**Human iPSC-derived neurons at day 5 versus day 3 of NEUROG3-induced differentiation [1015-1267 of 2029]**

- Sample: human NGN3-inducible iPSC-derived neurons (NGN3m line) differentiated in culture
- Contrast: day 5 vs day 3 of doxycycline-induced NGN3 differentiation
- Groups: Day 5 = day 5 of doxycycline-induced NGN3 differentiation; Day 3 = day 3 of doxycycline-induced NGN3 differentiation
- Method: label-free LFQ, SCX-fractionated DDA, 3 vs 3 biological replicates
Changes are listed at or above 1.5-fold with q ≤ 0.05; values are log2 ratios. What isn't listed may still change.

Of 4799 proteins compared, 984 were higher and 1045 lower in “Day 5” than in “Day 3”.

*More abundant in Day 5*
- GPT2 – Alanine aminotransferase 2 [+1.1, 3/3 agree]
- MARK2 – Serine/threonine-protein kinase MARK2 [+1.1, 3/3 agree]
- COX7A2 – Cytochrome c oxidase subunit 7A2, mitochondrial [+1.1, 3/3 agree]
- REM2 – GTP-binding protein REM 2 [+1.1, 3/3 agree]
- FLOT2 – Flotillin-2 [+1.1, 3/3 agree]
- NEPRO – Nucleolus and neural progenitor protein [+1.1, 3/3 agree]
- BDH1 – D-beta-hydroxybutyrate dehydrogenase, mitochondrial [+1.1, 3/3 agree]
- EEPD1 – Endonuclease/exonuclease/phosphatase family domain-containing protein 1 [+1.1, 3/3 agree]
- DAAM1 – Disheveled-associated activator of morphogenesis 1 [+1.1, 3/3 agree]
- CXADR – Coxsackievirus and adenovirus receptor [+1.1, 3/3 agree]
- PRDM2 – PR domain zinc finger protein 2 [+1.1, 3/3 agree]
- ACO2 – Aconitate hydratase, mitochondrial [+1.1, 3/3 agree]
- COTL1 – Coactosin-like protein [+1.1, 3/3 agree]
- HIC2 – Hypermethylated in cancer 2 protein [+1.1, 3/3 agree]
- ILVBL – 2-hydroxyacyl-CoA lyase 2 [+1.1, 3/3 agree]
- SH3BGRL2 – SH3 domain-binding glutamic acid-rich-like protein 2 [+1.1, 2/2 agree]
- ATP5F1A – ATP synthase F(1) complex subunit alpha, mitochondrial [+1.1, 3/3 agree]
- CKB – Creatine kinase B-type [+1.1, 3/3 agree]
- TRIO – Triple functional domain protein [+1.1, 3/3 agree]
- HSD17B10 – 3-hydroxyacyl-CoA dehydrogenase type-2 [+1.1, 3/3 agree]
- UBP1 – Upstream-binding protein 1 [+1.0, 3/3 agree]
- MFN2 – Mitofusin-2 [+1.0, 3/3 agree]
- UQCRFS1/UQCRFS1P1 – Cytochrome b-c1 complex subunit Rieske, mitochondrial [+1.0, 3/3 agree]
- ATAD1 – Outer mitochondrial transmembrane helix translocase [+1.0, 3/3 agree]
- CYC1 – Cytochrome c1, heme protein, mitochondrial [+1.0, 3/3 agree]
- RBM15B – Putative RNA-binding protein 15B [+1.0, 3/3 agree]
- RAB6A – Ras-related protein Rab-6A [+1.0, 3/3 agree]
- PCBD2 – Pterin-4-alpha-carbinolamine dehydratase 2 [+1.0, 2/2 agree]
- PYCR1 – Pyrroline-5-carboxylate reductase 1, mitochondrial [+1.0, 3/3 agree]
- ACADS – Short-chain specific acyl-CoA dehydrogenase, mitochondrial [+1.0, 3/3 agree]
- HACD3 – Very-long-chain (3R)-3-hydroxyacyl-CoA dehydratase 3 [+1.0, 3/3 agree]
- RHOT2 – Mitochondrial Rho GTPase 2 [+1.0, 3/3 agree]
- ACTR10 – Actin-related protein 10 [+1.0, 3/3 agree]
- DCTN5 – Dynactin subunit 5 [+1.0, 3/3 agree]
- EPB41 – Protein 4.1 [+1.0, 3/3 agree]
- ASAH1 – Acid ceramidase [+1.0, 3/3 agree]
- CYB5R3 – NADH-cytochrome b5 reductase 3 [+1.0, 3/3 agree]
- ECH1 – Delta(3,5)-Delta(2,4)-dienoyl-CoA isomerase, mitochondrial [+1.0, 3/3 agree]
- HOMER3 – Homer protein homolog 3 [+1.0, 3/3 agree]
- GCSH – Glycine cleavage system H protein, mitochondrial [+1.0, 3/3 agree]
- PLBD2 – Putative phospholipase B-like 2 [+1.0, 3/3 agree]
- SLC25A1 – Tricarboxylate transport protein, mitochondrial [+1.0, 3/3 agree]
- TOMM6 – Mitochondrial import receptor subunit TOM6 homolog [+1.0, 3/3 agree]
- NDUFV1 – NADH dehydrogenase [ubiquinone] flavoprotein 1, mitochondrial [+1.0, 3/3 agree]
- RGS10 – Regulator of G-protein signaling 10 [+1.0, 3/3 agree]
- NDUFA9 – NADH dehydrogenase [ubiquinone] 1 alpha subcomplex subunit 9, mitochondrial [+1.0, 3/3 agree]
- TARS2 – Threonine--tRNA ligase, mitochondrial [+1.0, 3/3 agree]
- STXBP5L – Syntaxin-binding protein 5-like [+1.0, 3/3 agree]
- VKORC1L1 – Vitamin K epoxide reductase complex subunit 1-like protein 1 [+1.0, 3/3 agree]
- UQCC2 – Ubiquinol-cytochrome c reductase complex assembly factor 2 [+1.0, 3/3 agree]
- CAMKV – CaM kinase-like vesicle-associated protein [+1.0, 3/3 agree]
- SPTLC2 – Serine palmitoyltransferase 2 [+1.0, 3/3 agree]
- OS9 – Protein OS-9 [+1.0, 3/3 agree]
- CHD2 – Chromodomain-helicase-DNA-binding protein 2 [+1.0, 3/3 agree]
- SCARB2 – Lysosome membrane protein 2 [+1.0, 3/3 agree]
- TAMM41 – Phosphatidate cytidylyltransferase, mitochondrial [+1.0, 3/3 agree]
- MEAK7 – MTOR-associated protein MEAK7 [+1.0, 3/3 agree]
- NCDN – Neurochondrin [+1.0, 3/3 agree]
- C1QBP – Complement component 1 Q subcomponent-binding protein, mitochondrial [+1.0, 3/3 agree]
- MAP1B – Microtubule-associated protein 1B [+1.0, 3/3 agree]
- PTPN9 – Tyrosine-protein phosphatase non-receptor type 9 [+1.0, 3/3 agree]
- GKAP1 – G kinase-anchoring protein 1 [+1.0, 3/3 agree]
- MAK16 – Protein MAK16 homolog [+1.0, 3/3 agree]
- EFNB1 – Ephrin-B1 [+1.0, 3/3 agree]
- DMXL2 – DmX-like protein 2 [+1.0, 3/3 agree]
- LSS – Lanosterol synthase [+1.0, 3/3 agree]
- ACTB – Actin, cytoplasmic 1 [+1.0, 3/3 agree]
- NPR2 – Atrial natriuretic peptide receptor 2 [+1.0, 3/3 agree]
- MFGE8 – Lactadherin [+1.0, 3/3 agree]
- NNT – NAD(P) transhydrogenase, mitochondrial [+1.0, 3/3 agree]
- FNBP1L – Formin-binding protein 1-like [+1.0, 3/3 agree]
- MTNAP1 – Mitochondrial nucleoid-associated protein 1 [+1.0, 3/3 agree]
- RAB35 – Ras-related protein Rab-35 [+1.0, 3/3 agree]
- MT-CO2 – Cytochrome c oxidase subunit 2 [+1.0, 3/3 agree]
- NDUFB4 – NADH dehydrogenase [ubiquinone] 1 beta subcomplex subunit 4 [+1.0, 3/3 agree]
- ADGRG1 – Adhesion G-protein coupled receptor G1 [+1.0, 3/3 agree]
- DYNC1LI2 – Cytoplasmic dynein 1 light intermediate chain 2 [+1.0, 3/3 agree]
- RAP2C – Ras-related protein Rap-2c [+1.0, 3/3 agree]
- FGF2 – Fibroblast growth factor 2 [+1.0, 3/3 agree]
- INPP4A – Inositol polyphosphate-4-phosphatase type I A [+1.0, 3/3 agree]
- NDUFB7 – NADH dehydrogenase [ubiquinone] 1 beta subcomplex subunit 7 [+1.0, 3/3 agree]
- YES1 – Tyrosine-protein kinase Yes [+1.0, 3/3 agree]
- RAI1 – Retinoic acid-induced protein 1 [+1.0, 3/3 agree]
- PEG10 – Retrotransposon-derived protein PEG10 [+1.0, 3/3 agree]
- PWWP2A – PWWP domain-containing protein 2A [+1.0, 3/3 agree]
- HDHD5 – Haloacid dehalogenase-like hydrolase domain-containing 5 [+1.0, 3/3 agree]
- CAMK2G – Calcium/calmodulin-dependent protein kinase type II subunit gamma [+1.0, 3/3 agree]
- GNS – N-acetylglucosamine-6-sulfatase [+1.0, 3/3 agree]
- CDC42BPA – Serine/threonine-protein kinase MRCK alpha [+1.0, 3/3 agree]
- SPRYD4 – SPRY domain-containing protein 4 [+1.0, 3/3 agree]
- HSPA13 – Heat shock 70 kDa protein 13 [+1.0, 3/3 agree]
- MCAT – Malonyl-CoA-acyl carrier protein transacylase, mitochondrial [+1.0, 3/3 agree]
- FAF2 – FAS-associated factor 2 [+1.0, 3/3 agree]
- PLXNB2 – Plexin-B2 [+1.0, 3/3 agree]
- TXN2 – Thioredoxin, mitochondrial [+1.0, 3/3 agree]
- KIF21A – Kinesin-like protein KIF21A [+1.0, 3/3 agree]
- NECTIN2 – Nectin-2 [+1.0, 3/3 agree]
- NDUFV2 – NADH dehydrogenase [ubiquinone] flavoprotein 2, mitochondrial [+0.9, 3/3 agree]
- TGFB1 – Transforming growth factor beta-1 proprotein [+0.9, 3/3 agree]
- SLC30A9 – Proton-coupled zinc antiporter SLC30A9, mitochondrial [+0.9, 3/3 agree]
- PARS2 – Probable proline--tRNA ligase, mitochondrial [+0.9, 3/3 agree]
- GDI1 – Rab GDP dissociation inhibitor alpha [+0.9, 3/3 agree]
- MARK1 – Serine/threonine-protein kinase MARK1 [+0.9, 3/3 agree]
- BCKDHA – 2-oxoisovalerate dehydrogenase subunit alpha, mitochondrial [+0.9, 3/3 agree]
- ETFA – Electron transfer flavoprotein subunit alpha, mitochondrial [+0.9, 3/3 agree]
- VDAC3 – Non-selective voltage-gated ion channel VDAC3 [+0.9, 3/3 agree]
- DECR1 – 2,4-dienoyl-CoA reductase [(3E)-enoyl-CoA-producing], mitochondrial [+0.9, 3/3 agree]
- ACADM – Medium-chain specific acyl-CoA dehydrogenase, mitochondrial [+0.9, 3/3 agree]
- GPAT4 – Glycerol-3-phosphate acyltransferase 4 [+0.9, 3/3 agree]
- DCTN2 – Dynactin subunit 2 [+0.9, 3/3 agree]
- UNG – Uracil-DNA glycosylase [+0.9, 2/2 agree]
- RAB7A – Ras-related protein Rab-7a [+0.9, 3/3 agree]
- COX5A – Cytochrome c oxidase subunit 5A, mitochondrial [+0.9, 3/3 agree]
- ABCC1 – Multidrug resistance-associated protein 1 [+0.9, 3/3 agree]
- NCSTN – Nicastrin [+0.9, 3/3 agree]
- NSD3 – Histone-lysine N-methyltransferase NSD3 [+0.9, 3/3 agree]
- B4DLN1 – Mitochondrial dicarboxylate carrier [+0.9, 3/3 agree]
- SUN1 – SUN domain-containing protein 1 [+0.9, 3/3 agree]
- DCTN4 – Dynactin subunit 4 [+0.9, 3/3 agree]
- NDUFS2 – NADH dehydrogenase [ubiquinone] iron-sulfur protein 2, mitochondrial [+0.9, 3/3 agree]
- KMT5C – Histone-lysine N-methyltransferase KMT5C [+0.9, 3/3 agree]
- PREB – Guanine nucleotide-exchange factor SEC12 [+0.9, 3/3 agree]
- GTF2H1 – General transcription factor IIH subunit 1 [+0.9, 3/3 agree]
- DYNC1LI1 – Cytoplasmic dynein 1 light intermediate chain 1 [+0.9, 3/3 agree]
- STBD1 – Starch-binding domain-containing protein 1 [+0.9, 3/3 agree]
- PDHA1 – Pyruvate dehydrogenase E1 component subunit alpha, somatic form, mitochondrial [+0.9, 3/3 agree]
- TMEM201 – Transmembrane protein 201 [+0.9, 3/3 agree]

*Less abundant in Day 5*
- ANAPC1 – Anaphase-promoting complex subunit 1 [-1.0, 3/3 agree]
- PIK3C2A – Phosphatidylinositol 4-phosphate 3-kinase C2 domain-containing subunit alpha [-1.0, 3/3 agree]
- SMN1 – Survival motor neuron protein [-1.0, 3/3 agree]
- FDPS – Farnesyl pyrophosphate synthase [-1.0, 3/3 agree]
- DCK – Deoxycytidine kinase [-1.0, 2/2 agree]
- PBDC1 – Protein PBDC1 [-1.0, 3/3 agree]
- RPL31 – Large ribosomal subunit protein eL31 [-1.0, 3/3 agree]
- ACO1 – Cytoplasmic aconitate hydratase [-1.0, 3/3 agree]
- CACYBP – Calcyclin-binding protein [-1.0, 3/3 agree]
- METAP2 – Methionine aminopeptidase 2 [-1.0, 3/3 agree]
- RPAP3 – RNA polymerase II-associated protein 3 [-1.0, 3/3 agree]
- POLR2H – DNA-directed RNA polymerases I, II, and III subunit RPABC3 [-1.0, 3/3 agree]
- SALL4 – Sal-like protein 4 [-1.0, 3/3 agree]
- SKP1 – S-phase kinase-associated protein 1 [-1.0, 3/3 agree]
- ATXN2L – Ataxin-2-like protein [-1.0, 3/3 agree]
- EIF3K – Eukaryotic translation initiation factor 3 subunit K [-1.0, 3/3 agree]
- TOP2A – DNA topoisomerase 2-alpha [-1.0, 3/3 agree]
- TM9SF2 – Transmembrane 9 superfamily member 2 [-1.0, 2/2 agree]
- RFC2 – Replication factor C subunit 2 [-1.0, 3/3 agree]
- RNF20 – E3 ubiquitin-protein ligase BRE1A [-1.0, 3/3 agree]
- RWDD4 – RWD domain-containing protein 4 [-1.0, 2/2 agree]
- CSE1L – Exportin-2 [-1.0, 3/3 agree]
- KIF23 – Kinesin-like protein KIF23 [-1.0, 3/3 agree]
- KIF11 – Kinesin-like protein KIF11 [-1.0, 3/3 agree]
- MCM5 – DNA replication licensing factor MCM5 [-1.0, 3/3 agree]
- RECQL – ATP-dependent DNA helicase Q1 [-1.0, 3/3 agree]
- DPP9 – Dipeptidyl peptidase 9 [-1.0, 3/3 agree]
- ZCCHC3 – Zinc finger CCHC domain-containing protein 3 [-1.0, 3/3 agree]
- SNX12 – Sorting nexin-12 [-1.0, 3/3 agree]
- ISOC1 – Isochorismatase domain-containing protein 1 [-1.0, 3/3 agree]
- SIRT1 – NAD-dependent protein deacetylase sirtuin-1 [-1.0, 3/3 agree]
- ZBED1 – E3 SUMO-protein ligase ZBED1 [-1.0, 3/3 agree]
- CDK1 – Cyclin-dependent kinase 1 [-1.0, 3/3 agree]
- KIF20A – Kinesin-like protein KIF20A [-1.0, 3/3 agree]
- NMT1 – Glycylpeptide N-tetradecanoyltransferase 1 [-1.0, 3/3 agree]
- ZYX – Zyxin [-1.0, 3/3 agree]
- ZC3H4 – Zinc finger CCCH domain-containing protein 4 [-1.0, 3/3 agree]
- BTF3 – Transcription factor BTF3 [-1.0, 3/3 agree]
- ANXA5 – Annexin A5 [-1.0, 3/3 agree]
- NAA25 – N-alpha-acetyltransferase 25, NatB auxiliary subunit [-1.0, 3/3 agree]
- EIF1AX – Eukaryotic translation initiation factor 1A, X-chromosomal [-1.0, 3/3 agree]
- PTGES3 – Prostaglandin E synthase 3 [-1.0, 3/3 agree]
- PTS – 6-pyruvoyl tetrahydrobiopterin synthase [-1.0, 2/2 agree]
- LYAR – Cell growth-regulating nucleolar protein [-1.0, 3/3 agree]
- GID8 – Glucose-induced degradation protein 8 homolog [-1.0, 3/3 agree]
- LDHA – L-lactate dehydrogenase A chain [-1.0, 3/3 agree]
- TLX3 – T-cell leukemia homeobox protein 3 [-1.0, 3/3 agree]
- ARFGAP3 – ADP-ribosylation factor GTPase-activating protein 3 [-1.0, 3/3 agree]
- MTAP – S-methyl-5'-thioadenosine phosphorylase [-1.0, 3/3 agree]
- XPO6 – Exportin-6 [-1.0, 2/2 agree]
- ASMTL – Probable bifunctional dTTP/UTP pyrophosphatase/methyltransferase protein [-1.0, 3/3 agree]
- GLO1 – Lactoylglutathione lyase [-1.0, 3/3 agree]
- QPRT – Nicotinate-nucleotide pyrophosphorylase [carboxylating] [-1.0, 3/3 agree]
- YTHDF3 – YTH domain-containing family protein 3 [-1.0, 3/3 agree]
- VBP1 – Prefoldin subunit 3 [-1.0, 3/3 agree]
- CIAPIN1 – Anamorsin [-1.0, 3/3 agree]
- EIF4B – Eukaryotic translation initiation factor 4B [-1.0, 3/3 agree]
- SMC2 – Structural maintenance of chromosomes protein 2 [-0.9, 3/3 agree]
- PGM3 – Phosphoacetylglucosamine mutase [-0.9, 3/3 agree]
- SART3 – Spliceosome associated factor 3, U4/U6 recycling protein [-0.9, 3/3 agree]
- ADI1 – Acireductone dioxygenase [-0.9, 3/3 agree]
- S100A1 – Protein S100-A1 [-0.9, 3/3 agree]
- RPS26/RPS26P11 – Small ribosomal subunit protein eS26 [-0.9, 3/3 agree]
- IMPA1 – Inositol monophosphatase 1 [-0.9, 3/3 agree]
- RRM1 – Ribonucleoside-diphosphate reductase large subunit [-0.9, 3/3 agree]
- EIF1AD – Probable RNA-binding protein EIF1AD [-0.9, 3/3 agree]
- KDM3B – Lysine-specific demethylase 3B [-0.9, 3/3 agree]
- ASRGL1 – Isoaspartyl peptidase/L-asparaginase [-0.9, 3/3 agree]
- PARVA – Alpha-parvin [-0.9, 3/3 agree]
- HAUS3 – HAUS augmin-like complex subunit 3 [-0.9, 3/3 agree]
- PTRHD1 – Putative peptidyl-tRNA hydrolase PTRHD1 [-0.9, 3/3 agree]
- UBA5 – Ubiquitin-like modifier-activating enzyme 5 [-0.9, 3/3 agree]
- RFC3 – Replication factor C subunit 3 [-0.9, 3/3 agree]
- STK10 – Serine/threonine-protein kinase 10 [-0.9, 2/2 agree]
- NUDCD1 – NudC domain-containing protein 1 [-0.9, 3/3 agree]
- ANXA6 – Annexin A6 [-0.9, 3/3 agree]
- RPS21 – Small ribosomal subunit protein eS21 [-0.9, 3/3 agree]
- NCAPG – Condensin complex subunit 3 [-0.9, 3/3 agree]
- RPS28 – Small ribosomal subunit protein eS28 [-0.9, 3/3 agree]
- MLH1 – DNA mismatch repair protein Mlh1 [-0.9, 3/3 agree]
- GSTP1 – Glutathione S-transferase P [-0.9, 3/3 agree]
- UBAP2 – Ubiquitin-associated protein 2 [-0.9, 3/3 agree]
- PSMB7 – Proteasome subunit beta type-7 [-0.9, 3/3 agree]
- NES – Nestin [-0.9, 3/3 agree]
- NELFE – Negative elongation factor E [-0.9, 3/3 agree]
- PTPA – Serine/threonine-protein phosphatase 2A activator [-0.9, 3/3 agree]
- ASS1 – Argininosuccinate synthase [-0.9, 3/3 agree]
- PLIN3 – Perilipin-3 [-0.9, 3/3 agree]
- PRMT1 – Protein arginine N-methyltransferase 1 [-0.9, 3/3 agree]
- PALM2AKAP2 – PALM2-AKAP2 fusion protein [-0.9, 3/3 agree]
- PPIL4 – Peptidyl-prolyl cis-trans isomerase-like 4 [-0.9, 3/3 agree]
- PPP5C – Serine/threonine-protein phosphatase 5 [-0.9, 3/3 agree]
- PDCD5 – Programmed cell death protein 5 [-0.9, 3/3 agree]
- KPNA2 – Importin subunit alpha-1 [-0.9, 3/3 agree]
- SSB – Lupus La protein [-0.9, 3/3 agree]
- ZNF787 – Zinc finger protein 787 [-0.9, 2/2 agree]
- ZNF207 – BUB3-interacting and GLEBS motif-containing protein ZNF207 [-0.9, 3/3 agree]
- ELOA – Elongin-A [-0.9, 3/3 agree]
- GTF2E1 – General transcription factor IIE subunit 1 [-0.9, 2/2 agree]
- CGGBP1 – CGG triplet repeat-binding protein 1 [-0.9, 3/3 agree]
- HIKESHI – Protein Hikeshi [-0.9, 2/2 agree]
- DCUN1D1 – DCN1-like protein 1 [-0.9, 3/3 agree]
- EIF3H – Eukaryotic translation initiation factor 3 subunit H [-0.9, 3/3 agree]
- PARP1 – Poly [ADP-ribose] polymerase 1 [-0.9, 3/3 agree]
- HSP90AA1 – Heat shock protein HSP 90-alpha [-0.9, 3/3 agree]
- NCOA2 – Nuclear receptor coactivator 2 [-0.9, 2/2 agree]
- RNF40 – E3 ubiquitin-protein ligase BRE1B [-0.9, 3/3 agree]
- SGTA – Small glutamine-rich tetratricopeptide repeat-containing protein alpha [-0.9, 3/3 agree]
- PRRC2C – Protein PRRC2C [-0.9, 3/3 agree]
- MCM7 – DNA replication licensing factor MCM7 [-0.9, 3/3 agree]
- SMC5 – Structural maintenance of chromosomes protein 5 [-0.9, 3/3 agree]
- SRGAP2/SRGAP2C/SRGAP2B – SLIT-ROBO Rho GTPase-activating protein 2 [-0.9, 3/3 agree]
- KDM5C – Lysine-specific demethylase 5C [-0.9, 2/2 agree]
- PDLIM7 – PDZ and LIM domain protein 7 [-0.9, 3/3 agree]
- TXNDC9 – Thioredoxin domain-containing protein 9 [-0.9, 3/3 agree]
- OTUD4 – OTU domain-containing protein 4 [-0.9, 3/3 agree]
- IDE – Insulin-degrading enzyme [-0.9, 3/3 agree]
- NAMPT – Nicotinamide phosphoribosyltransferase [-0.9, 3/3 agree]
- PSMG1 – Proteasome assembly chaperone 1 [-0.9, 3/3 agree]
- RPA2 – Replication protein A 32 kDa subunit [-0.9, 3/3 agree]
- RNF214 – RING finger protein 214 [-0.9, 3/3 agree]
- ZCRB1 – Zinc finger CCHC-type and RNA-binding motif-containing protein 1 [-0.9, 3/3 agree]
- COPS7B – COP9 signalosome complex subunit 7b [-0.9, 3/3 agree]
- MORF4L1 – Mortality factor 4-like protein 1 [-0.9, 3/3 agree]
- DVL3 – Segment polarity protein dishevelled homolog DVL-3 [-0.9, 3/3 agree]
- RIOX2 – Ribosomal oxygenase 2 [-0.9, 2/2 agree]